Title: infC – Translation initiation factor IF-3, Mycolicibacterium smegmatis

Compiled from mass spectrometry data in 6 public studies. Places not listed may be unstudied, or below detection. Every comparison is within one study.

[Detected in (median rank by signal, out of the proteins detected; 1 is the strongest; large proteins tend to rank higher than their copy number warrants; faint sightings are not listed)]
* cultured cells  #440 of 3200 (6 studies, 71 to 780)

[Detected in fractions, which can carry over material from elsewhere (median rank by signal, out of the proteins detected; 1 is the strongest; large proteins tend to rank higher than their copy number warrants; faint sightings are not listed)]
* cultured cells, ribosomes  #220 of 3100 (1 study)

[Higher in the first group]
* ribosomes purified by sucrose cushion from Mycolicibacterium smegmatis mc2155 cultured in Sauton's medium without zinc supplementation | ΔaltRP deletion vs ΔaltRP complemented with the altRP operon, zinc-limited | 2.4x (n=5)